EPHA2 (EPH receptor A2), Bos taurus [E1BJ31]

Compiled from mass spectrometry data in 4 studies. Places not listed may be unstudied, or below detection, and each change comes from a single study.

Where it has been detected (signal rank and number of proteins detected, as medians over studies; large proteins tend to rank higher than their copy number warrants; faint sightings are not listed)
- MDBK cells (Bos taurus with Caprine alphaherpesvirus 1)  rank 640 of 3100 (1 study)
- MDBK cells  rank 730 of 3100 (1 study)
- granulosa cells  rank 1200 of 4100 (1 study)
- myoblasts  rank 1700 of 4800 (1 study)

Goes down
- conventional differentiation medium vs undifferentiated myoblasts in myoblast medium, in primary bovine myoblast lines derived from skeletal muscle and expanded in culture: 1.8-fold (n=2)

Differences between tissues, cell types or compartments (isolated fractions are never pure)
- outer cortex region 1 vs outer cortex region 2, in insoluble fraction of lens cortex fiber cells from bovine lenses: 2.8-fold lower (n=4)